Proteins captured by heme probe IW02 from Pseudomonas aeruginosa PAO1 (1 to 152 of 305)

Pseudomonas aeruginosa PAO1 cells were labelled with IW02, a heme-based chemical probe carrying a clickable handle for capture. Labelled proteins were clicked to biotin, pulled down on streptavidin and compared with DMSO-treated controls handled the same way. Proteins enriched over the control are candidate heme interactors.

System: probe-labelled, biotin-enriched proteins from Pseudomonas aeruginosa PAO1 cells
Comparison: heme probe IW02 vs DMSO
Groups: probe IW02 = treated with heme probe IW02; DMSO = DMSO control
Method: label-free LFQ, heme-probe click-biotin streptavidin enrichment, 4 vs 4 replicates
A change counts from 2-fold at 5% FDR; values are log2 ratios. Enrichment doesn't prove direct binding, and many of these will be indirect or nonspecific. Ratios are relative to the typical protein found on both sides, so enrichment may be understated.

Of 2345 proteins tested, 305 were enriched.

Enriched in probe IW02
PA0243, Probable transcriptional regulator [Q9I6P5] — +6.7, 4/4 agree, q=5e-06
exaB, Cytochrome c550 [Q9I2C5] — +6.6, 4/4 agree, q=3e-05
pigA, Heme oxygenase PigA [G3XCZ8] — +5.9, 4/4 agree, q=7e-05
PA1402, O-methyltransferase [Q9I3U2] — +5.9, 4/4 agree, q=2e-05
ccmE, Cytochrome c-type biogenesis protein CcmE [Q9I3N3] — +5.2, 4/4 agree, q=7e-06
ccoP2, Cbb3-type cytochrome c oxidase subunit [Q9I3G2] — +5.0, 4/4 agree, q=0.002
PA2266, Probable cytochrome c [Q9I1K7] — +4.9, 4/4 agree, q=2e-05
pal, Peptidoglycan-associated lipoprotein [Q9I4Z4] — +4.7, 4/4 agree, q=0.0009
PA0541, Cytochrome c [Q9I5Z5] — +4.5, 4/4 agree, q=0.002
oprF, Outer membrane porin F [P13794] — +4.1, 4/4 agree, q=0.0006
P, Amino acid (Lysine/arginine/ornithine/histidine/octopine) ABC transporter periplasmic binding protein [Q9HU31] — +4.0, 4/4 agree, q=0.0002
cc4, Cytochrome c4 [P00106] — +3.7, 4/4 agree, q=0.0001
osmC, Osmotically inducible protein OsmC [Q9I773] — +3.7, 4/4 agree, q=2e-05
PA0039, DUF1161 domain-containing protein [Q9I793] — +3.4, 4/4 agree, q=1e-05
tusA, Sulfur carrier protein TusA [Q9I3F3] — +3.2, 4/4 agree, q=0.0006
cioA, Cyanide insensitive terminal oxidase [G3XCW8] — +3.1, 4/4 agree, q=0.0001
PA2760, Probable outer membrane protein [Q9I083] — +3.0, 4/4 agree, q=0.001
PA4463, Ribosome hibernation promoting factor [Q9HVV5] — +2.9, 4/4 agree, q=0.0001
ccoP1, Cbb3-type cytochrome c oxidase subunit [Q9I3G5] — +2.9, 4/4 agree, q=0.0003
ppiC2, Peptidyl-prolyl cis-trans isomerase C2 [Q9HWK5] — +2.8, 4/4 agree, q=0.003
oprI, Major outer membrane lipoprotein [P11221] — +2.8, 4/4 agree, q=0.004
allA, Ureidoglycolate lyase [Q9I3J9] — +2.7, 4/4 agree, q=0.001
surE, 5'-nucleotidase SurE [Q9HY05] — +2.5, 4/4 agree, q=2e-05
glsA, Glutaminase [Q9I387] — +2.5, 4/4 agree, q=0.0006
pilA, Type IV major pilin protein PilA [P04739] — +2.5, 4/4 agree, q=0.0002
PA1342, L-glutamate/L-aspartate-binding protein [Q9I402] — +2.5, 4/4 agree, q=7e-05
PA4440, Thioesterase domain-containing protein [Q9HVX5] — +2.5, 4/4 agree, q=0.0002
napC, Cytochrome c-type protein [Q9I4G5] — +2.5, 4/4 agree, q=0.0005
PA4429, Probable cytochrome c1 [Q9HVY6] — +2.5, 4/4 agree, q=5e-05
PA3226, Probable hydrolase [Q9HZ14] — +2.4, 4/4 agree, q=0.008
PA3785, Copper chaperone PCu(A)C [Q9HXL0] — +2.4, 4/4 agree, q=0.001
PA2033, FAD-binding FR-type domain-containing protein [Q9I282] — +2.4, 3/3 agree, q=0.004
rpsJ, Small ribosomal subunit protein uS10 [Q9HWD4] — +2.4, 4/4 agree, q=9e-05
estA, Esterase EstA [O33407] — +2.3, 4/4 agree, q=0.002
PA4611, DUF465 domain-containing protein [Q9HVH9] — +2.3, 4/4 agree, q=0.0001
hscB, Co-chaperone protein HscB homolog [Q9HXJ1] — +2.3, 4/4 agree, q=0.0001
osmE, Osmotically inducible lipoprotein OsmE [Q9HUT7] — +2.3, 4/4 agree, q=0.02
etfB, Electron transfer flavoprotein subunit beta [Q9HZP6] — +2.2, 4/4 agree, q=9e-05
aotJ, L-arginine-binding protein [G3XD47] — +2.2, 4/4 agree, q=0.0009
pvdF, Pyoverdine synthetase F [Q9I184] — +2.2, 4/4 agree, q=0.002
PA2801, Acyl-CoA thioesterase [Q9I042] — +2.2, 4/4 agree, q=0.004
PA3023, Probable lipid kinase YegS-like [Q9HZI3] — +2.1, 4/4 agree, q=0.0003
PA2797, STAS domain-containing protein [Q9I046] — +2.1, 4/4 agree, q=0.0006
ohrR, OhrR [Q9HZZ4] — +2.1, 4/4 agree, q=9e-05
PA1064, Lipoprotein [Q9I4R0] — +2.1, 4/4 agree, q=0.003
selU, tRNA 2-selenouridine synthase [Q9I382] — +2.0, 4/4 agree, q=0.001
nusB, Transcription antitermination protein NusB [Q9HWX6] — +2.0, 4/4 agree, q=0.002
hprA, Glycerate dehydrogenase [Q9HVG5] — +2.0, 4/4 agree, q=9e-05
PA0356, HDOD domain-containing protein [Q9I6D7] — +2.0, 4/4 agree, q=0.0001
cycB, Cytochrome c5 [Q9HTQ4] — +2.0, 4/4 agree, q=0.0002
folX, Dihydroneopterin triphosphate 2'-epimerase [Q9HYG7] — +2.0, 3/3 agree, q=0.009
PA1006, UPF0033 domain-containing protein [Q9I4W7] — +2.0, 4/4 agree, q=0.0002
rimO, Ribosomal protein uS12 methylthiotransferase RimO [Q9I541] — +2.0, 4/4 agree, q=0.0002
PA2667, MvaT DNA-binding domain-containing protein [Q9I0H1] — +2.0, 4/4 agree, q=0.002
PA3046, DUF469 domain-containing protein [Q9HZG2] — +2.0, 4/4 agree, q=4e-05
PA0962, Probable dna-binding stress protein [Q9I4Z7] — +2.0, 4/4 agree, q=0.0006
PA3021, LprI domain-containing protein [Q9HZI5] — +2.0, 4/4 agree, q=0.01
PA0856, DUF2059 domain-containing protein [Q9I585] — +2.0, 4/4 agree, q=0.0002
PA4738, UPF0337 protein PA4738 [Q9HV61] — +1.9, 4/4 agree, q=0.02
PA1136, Probable transcriptional regulator [Q9I4J9] — +1.9, 4/4 agree, q=0.004
groES, Co-chaperonin GroES [P30720] — +1.9, 4/4 agree, q=0.002
PA2559, DUF4946 domain-containing protein [Q9I0S5] — +1.9, 4/4 agree, q=0.0005
imm2, Pyocin-S2 immunity protein [Q06579] — +1.9, 4/4 agree, q=0.003
PA0328, Autotransporter domain-containing protein [Q9I6G3] — +1.9, 4/4 agree, q=0.01
PA2169, DUF2383 domain-containing protein [Q9I1U6] — +1.9, 4/4 agree, q=0.002
PA0269, CMD domain-containing protein [Q9I6M1] — +1.8, 4/4 agree, q=0.002
PA2826, Glutathione peroxidase [Q9I017] — +1.8, 4/4 agree, q=0.001
PA5076, Probable binding protein component of ABC transporter [Q9HUA7] — +1.8, 4/4 agree, q=0.0001
PA1440, YecA family protein [Q9I3Q7] — +1.8, 4/4 agree, q=0.006
usg, USG-1 protein homolog [O87014] — +1.8, 4/4 agree, q=0.0006
PA0070, Gly-zipper_Omp domain-containing protein [Q9I762] — +1.8, 4/4 agree, q=8e-05
PA4068, Probable epimerase [Q9HWW0] — +1.7, 4/4 agree, q=0.002
algQ, Transcriptional regulatory protein AlgQ [P15275] — +1.7, 4/4 agree, q=0.001
PA0754, Tripartite tricarboxylate transporter substrate binding protein [Q9I5H5] — +1.7, 4/4 agree, q=0.004
rplX, Large ribosomal subunit protein uL24 [Q9HWE6] — +1.7, 4/4 agree, q=0.004
PA1516, 2-oxo-4-hydroxy-4-carboxy-5-ureidoimidazoline decarboxylase [Q9I3J7] — +1.7, 4/4 agree, q=0.0001
greA, Transcription elongation factor GreA [Q9HV46] — +1.7, 4/4 agree, q=0.0003
PA2196, Probable transcriptional regulator [Q9I1S1] — +1.7, 4/4 agree, q=0.0008
mupP, N-acetylmuramic acid 6-phosphate phosphatase [Q9HZ62] — +1.7, 4/4 agree, q=0.0006
gltX, Glutamate--tRNA ligase [Q9XCL6] — +1.7, 4/4 agree, q=9e-05
PA3435, Uncharacterized protein PA3435 [Q9HYH1] — +1.7, 4/4 agree, q=0.0001
pfpI, Protease PfpI [Q9I6D8] — +1.7, 4/4 agree, q=0.05
rpmC, Large ribosomal subunit protein uL29 [Q9HWE3] — +1.6, 4/4 agree, q=0.003
rpsF, Small ribosomal subunit protein bS6 [Q9HUM9] — +1.6, 4/4 agree, q=4e-05
PA4017, Oxidoreductase [Q9HX10] — +1.6, 4/4 agree, q=6e-05
PA3668, SufE domain-containing protein [Q9HXX2] — +1.6, 4/4 agree, q=0.0003
dauB, NAD(P)H-dependent anabolic L-arginine dehydrogenase DauB [Q9HXE4] — +1.6, 4/4 agree, q=0.003
PA0942, Probable transcriptional regulator [Q9I516] — +1.6, 4/4 agree, q=0.0006
PA5506, HTH rpiR-type domain-containing protein [Q9HT67] — +1.6, 4/4 agree, q=0.02
PA3731, PspA/IM30 family protein [Q9HXR1] — +1.6, 4/4 agree, q=0.004
PA1733, Peptidase [Q9I304] — +1.6, 4/4 agree, q=6e-05
PA4486, CMD domain-containing protein [Q9HVT5] — +1.6, 4/4 agree, q=0.0002
PA0055, DUF1993 domain-containing protein [Q9I777] — +1.6, 4/4 agree, q=0.0005
hupA, DNA-binding protein HU-alpha [Q9HTL0] — +1.6, 4/4 agree, q=0.0009
cbpD, Chitin-binding protein CbpD [Q9I589] — +1.6, 4/4 agree, q=0.0007
PA0423, UPF0312 protein PA0423 [Q9I690] — +1.6, 4/4 agree, q=0.008
PA0848, Alkyl hydroperoxide reductase C [Q9I593] — +1.5, 4/4 agree, q=0.0003
hpaB, 4-hydroxyphenylacetate 3-monooxygenase oxygenase component [Q9HWT7] — +1.5, 4/4 agree, q=0.04
cysS, Cysteine--tRNA ligase [Q9I2U7] — +1.5, 4/4 agree, q=9e-05
pqsB, 2-heptyl-4(1H)-quinolone synthase subunit PqsB [Q9I4X2] — +1.5, 4/4 agree, q=0.01
rph, Ribonuclease PH [P50597] — +1.5, 4/4 agree, q=0.0004
PA4061, Probable thioredoxin [Q9HWW7] — +1.5, 4/4 agree, q=0.0002
gltA, Citrate synthase [P14165] — +1.5, 4/4 agree, q=4e-05
PA1039, UPF0225 protein PA1039 [Q9I4T5] — +1.5, 4/4 agree, q=0.0005
PA1742, Probable amidotransferase [Q9I2Z5] — +1.5, 4/4 agree, q=0.002
PA3256, Probable oxidoreductase [Q9HYY4] — +1.5, 4/4 agree, q=9e-05
PA2707, AAA domain-containing protein [Q9I0D5] — +1.5, 4/4 agree, q=0.0003
bcp, Thioredoxin peroxidase [Q9I4W5] — +1.5, 4/4 agree, q=7e-05
PA0484, Glycine cleavage system transcriptional repressor [Q9I634] — +1.5, 4/4 agree, q=0.0008
ppiC1, Peptidyl-prolyl cis-trans isomerase C1 [Q9I2B3] — +1.5, 4/4 agree, q=0.001
fadD1, Long-chain-fatty-acid--CoA ligase [Q9HYU4] — +1.5, 4/4 agree, q=0.0001
PA1745, Lipoprotein [Q9I2Z2] — +1.5, 4/4 agree, q=0.008
glnK, Nitrogen regulatory protein P-II 2 [Q9HTR6] — +1.5, 4/4 agree, q=0.0008
PA3309, Usp domain-containing protein [Q9HYT5] — +1.5, 4/4 agree, q=0.004
PA3801, Ancillary SecYEG translocon subunit [Q9HXJ6] — +1.4, 4/4 agree, q=0.004
PA1749, N-acetyltransferase domain-containing protein [Q9I2Y8] — +1.4, 4/4 agree, q=0.0006
PA4453, Toluene tolerance protein [Q9HVW4] — +1.4, 4/4 agree, q=0.004
PA2020, Probable transcriptional regulator [G3XCU9] — +1.4, 4/4 agree, q=0.0005
PA0041, Probable hemagglutinin [Q9I791] — +1.4, 4/4 agree, q=0.004
pdxB, Erythronate-4-phosphate dehydrogenase [Q9I3W9] — +1.4, 4/4 agree, q=0.0009
PA4842, DUF2333 family protein [Q9HUW8] — +1.4, 4/4 agree, q=0.0001
PA2582, ProQ domain-containing protein [Q9I0Q4] — +1.4, 4/4 agree, q=0.002
PA4441, Z-ring associated protein G [Q9HVX4] — +1.4, 4/4 agree, q=0.0005
mexR, Multidrug resistance operon repressor [P52003] — +1.4, 4/4 agree, q=0.002
eutB, Ethanolamine ammonia-lyase large subunit [Q9HX03] — +1.4, 4/4 agree, q=0.003
fleR, Response regulator protein FleR [Q9I4N3] — +1.4, 3/3 agree, q=0.02
fabZ, 3-hydroxyacyl-[acyl-carrier-protein] dehydratase FabZ [Q9HXY7] — +1.4, 4/4 agree, q=0.008
mucA, Sigma factor AlgU negative regulatory protein [P38107] — +1.4, 4/4 agree, q=0.02
PA1287, Glutathione peroxidase [Q9I457] — +1.4, 4/4 agree, q=0.0004
rplJ, Large ribosomal subunit protein uL10 [Q9HWC7] — +1.4, 4/4 agree, q=0.0003
PA0565, CMD domain-containing protein [Q9I5X1] — +1.4, 4/4 agree, q=0.001
PA1040, Class I SAM-dependent methyltransferase [Q9I4T4] — +1.4, 3/3 agree, q=0.01
bkdA2, 2-oxoisovalerate dehydrogenase subunit beta [Q9I1M1] — +1.4, 4/4 agree, q=0.004
PA3931, Methionine ABC transporter substrate-binding protein [Q9HX85] — +1.4, 4/4 agree, q=0.0005
hisE, Phosphoribosyl-ATP pyrophosphatase [Q9HUB6] — +1.4, 4/4 agree, q=0.003
PA1315, Probable transcriptional regulator [Q9I429] — +1.4, 4/4 agree, q=0.008

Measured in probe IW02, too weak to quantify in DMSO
PA4778, Uncharacterized HTH-type transcriptional regulator PA4778 [Q9HV30] — 4/4 replicates
PA2475, Probable cytochrome P450 [Q9I107] — 4/4 replicates
aprA, Serralysin [Q03023] — 4/4 replicates
mliC, Membrane-bound lysozyme inhibitor of C-type lysozyme [Q9I574] — 4/4 replicates
PA1269, Probable transcriptional regulator [Q9I475] — 4/4 replicates
napB, Periplasmic nitrate reductase, electron transfer subunit [Q9I4G4] — 4/4 replicates
PA3927, Probable transcriptional regulator [Q9HX87] — 4/4 replicates
moaE, Molybdopterin synthase catalytic subunit [Q9HX97] — 4/4 replicates
PA1200, O-methyltransferase [Q9I4D8] — 4/4 replicates
rppH, RNA pyrophosphohydrolase [Q9X4P2] — 4/4 replicates
murB, UDP-N-acetylenolpyruvoylglucosamine reductase [Q9HZM7] — 4/4 replicates
PA0279, Probable transcriptional regulator [Q9I6L1] — 4/4 replicates
lptH, Lipopolysaccharide export system protein LptH [Q9HVV7] — 4/4 replicates
PA5178, Potassium binding protein Kbp [Q9HU11] — 4/4 replicates
inh, Proteinase inhibitor [Q03026] — 4/4 replicates
trpI, HTH-type transcriptional regulator TrpI [P11720] — 4/4 replicates

Many of the most enriched proteins are c-type cytochromes (cytochrome c550, cytochrome c4, CcoP2, NapC and others), along with the heme chaperone CcmE and the heme oxygenase PigA. This makes heme the clear common theme. The abundant outer membrane proteins OprF, OprI and Pal are also enriched and may reflect membrane association rather than specific heme binding.